## Topors E3 ubiquitin-protein ligase Topors in Mus musculus

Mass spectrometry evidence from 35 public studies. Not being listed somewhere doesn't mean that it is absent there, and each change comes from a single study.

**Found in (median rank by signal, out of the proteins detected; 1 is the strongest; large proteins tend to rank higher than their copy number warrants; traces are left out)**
- Hepa 1-6 cells | no. 3000 of 7800 (1 study)
- activated CD4+ T cells | no. 2400 of 4400 (1 study)
- induced regulatory T cells | no. 2400 of 3800 (1 study)
- embryonic stem cells | no. 3900 of 6400 (7 studies, 2300 to 4800)
- B16-F10 cells | no. 4700 of 7400 (1 study)
- posterior presomitic mesoderm | no. 5100 of 7800 (1 study)
- IMG microglial cells | no. 5200 of 8100 (1 study)
- hepatoma cells | no. 5600 of 8600 (1 study)
- somites | no. 5400 of 7800 (1 study)
- CD8+ T cells | no. 5400 of 7900 (1 study)

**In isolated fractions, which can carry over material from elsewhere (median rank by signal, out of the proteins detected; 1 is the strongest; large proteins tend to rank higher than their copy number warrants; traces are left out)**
- embryonic stem cells, chromatin | no. 2200 of 7900 (1 study)

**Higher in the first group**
- splenic follicular B cells from mice, sorted and activated in culture with anti-IgM and IL-4 for 24 h; Myc knockout vs control: 2x (n=3)
- primary B cells from mouse lymph nodes; activated vs naive: quantified only in Activated control (n=3)
- CD19+ B cells sorted from lymph nodes of adult C57BL/6 mice; LPS and IL-4 (24 h) vs naive: quantified only in LPS + IL-4 (n=3)
- mouse C3H10T1/2 cells; Acly shRNA knockdown vs control: 1.7x (n=3)
- mouse embryonic stem cell-derived gastruloids; 48 h vs 0 h: quantified only in 48 h (n=3)
- mouse oocytes and preimplantation embryos; late 2-cell embryo vs late 1-cell embryo: quantified only in late 2-cell (n=3)
- mouse embryonic fibroblast (MEF) cells; osmotic stress (sucrose 450 mosm/L, 24 h) vs control medium, both mock transfected: 1.7x (n=5)
- mouse embryonic fibroblast (MEF) cells; osmotic stress (sucrose 450 mosm/L, 24 h) vs control medium, both Bpgm knockdown: 1.9x (n=5)
- mouse MH22a hepatoma cells; tirapazamine-resistant subline (kept in 5 µM tirapazamine) vs parental line: 1.3x (n=3)
- RAW264.7-Dox-Cas9 mouse macrophage cells with Cas9 induced by doxycycline; Psmb7 knockout vs ROSA control knockout, both stimulated with LPS: 1.8x (n=3)
- sorted male germ cells from mouse testis; early pachytene vs zygotene spermatocytes: 2x (n=3)

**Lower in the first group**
- primary B cells from mouse lymph nodes, activated in culture; rapamycin vs no rapamycin, both with anti-IgM + anti-CD40 + IL-4: 4.3x (n=3)
- primary B cells from mouse lymph nodes; MYCi361 vs untreated, both activated: 1.9x (n=3)
- tibial bone marrow of adult male C57BL/6JCrl mice; adenine-induced chronic kidney disease vs control diet, both vehicle-treated: 1.9x (n=5)
- mouse embryonic fibroblasts and early iPSC colonies during reprogramming with Yamanaka factors; day 3 vs day 0 of reprogramming, CYLD-deficient: 1.6x (n=3)
- mouse embryonic fibroblasts with wild-type eIF2α (S/S); 200 nM halofuginone (5 h) vs untreated, in eIF2α S/S cells: 1.5x (n=2)
- mouse embryonic fibroblasts with non-phosphorylatable eIF2α (S51A, A/A); 200 nM halofuginone (5 h) vs untreated, in eIF2α A/A cells: 1.6x (n=2)
- mouse EPP2 pancreatic cancer cells with doxycycline-induced Cas9; Elp3 knockout vs control, both with 50 nM rapamycin: 1.8x (n=5)
- cultured primary mouse mast cells; IgE and IL-4 vs untreated: 1.6x (n=4)
- sorted male germ cells from mouse testis; round spermatids vs late diplotene spermatocytes: 3.4x (n=3)
- testes of adult mice; Mov10l1 conditional knockout vs littermate control: quantified only in Control (n=5)

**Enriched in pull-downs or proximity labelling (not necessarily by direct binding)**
- ChIP pull-downs of crosslinked chromatin from mouse liver; TRF2 ChIP vs IgG ChIP: quantified only in TRF2 ChIP (n=4)

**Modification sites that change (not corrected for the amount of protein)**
- S1016 phosphorylation (Q80Z37): mouse Ba/F3 pro-B cells expressing JAK2 V617F; Ybx1 shRNA knockdown vs non-targeting shRNA: 2x higher (n=4)
- S499 phosphorylation (Q80Z37): mouse Ba/F3 pro-B cells expressing JAK2; JAK2 V617F vs wild-type JAK2, both untreated: 1.7x higher (n=4)
- S499 phosphorylation (Q80Z37): mouse Ba/F3 pro-B cells expressing JAK2; EPO vs untreated, wild-type JAK2: 1.7x lower (n=4)
- S499 phosphorylation (Q80Z37): mouse Ba/F3 pro-B cells expressing JAK2; ruxolitinib and EPO vs EPO alone, wild-type JAK2: 2x higher (n=4)
- S500 phosphorylation (Q80Z37): mouse Ba/F3 pro-B cells expressing JAK2; JAK2 V617F vs wild-type JAK2, both untreated: 1.7x higher (n=4)
- S500 phosphorylation (Q80Z37): mouse Ba/F3 pro-B cells expressing JAK2; EPO vs untreated, wild-type JAK2: 1.7x lower (n=4)
- S500 phosphorylation (Q80Z37): mouse Ba/F3 pro-B cells expressing JAK2; ruxolitinib and EPO vs EPO alone, wild-type JAK2: 2x higher (n=4)
- S500 phosphorylation (Q80Z37): mouse embryonic stem cells grown in SILAC medium; etoposide (0.5 µM, 4 h) vs untreated: 1.7x lower (n=2)
- S502 phosphorylation (Q80Z37): mouse Ba/F3 pro-B cells expressing JAK2 V617F; Ybx1 shRNA knockdown vs non-targeting shRNA: 1.8x lower (n=4)
- S568 phosphorylation (Q80Z37): mouse Ba/F3 pro-B cells expressing JAK2; JAK2 V617F vs wild-type JAK2, both untreated: 1.6x lower (n=4)
- S568 phosphorylation (Q80Z37): ULK1/ULK2 double knockout mouse embryonic fibroblasts; HBSS starvation (1 h) vs fed DMEM, in ULK1-re-expressing cells: 1.5x lower (n=5)
- S568 phosphorylation (Q80Z37): mouse NIH3T3 cell clones stably expressing human Erk1; BVD-523 vs no inhibitor, Erk1 R84S, day 3: 5.3x lower (n=3)
- S901 phosphorylation (Q80Z37): mouse Ba/F3 pro-B cells expressing JAK2; JAK2 V617F vs wild-type JAK2, both untreated: quantified only in V617F untreated (n=4)
- S901 phosphorylation (Q80Z37): mouse Ba/F3 pro-B cells expressing JAK2 V617F; Ybx1 shRNA knockdown vs non-targeting shRNA: 2.8x higher (n=4)
- T492 phosphorylation (Q80Z37): mouse Ba/F3 pro-B cells expressing JAK2; JAK2 V617F vs wild-type JAK2, both untreated: 1.7x higher (n=4)
- T492 phosphorylation (Q80Z37): mouse Ba/F3 pro-B cells expressing JAK2; EPO vs untreated, wild-type JAK2: 1.7x lower (n=4)
- T492 phosphorylation (Q80Z37): mouse Ba/F3 pro-B cells expressing JAK2; ruxolitinib and EPO vs EPO alone, wild-type JAK2: 2x higher (n=4)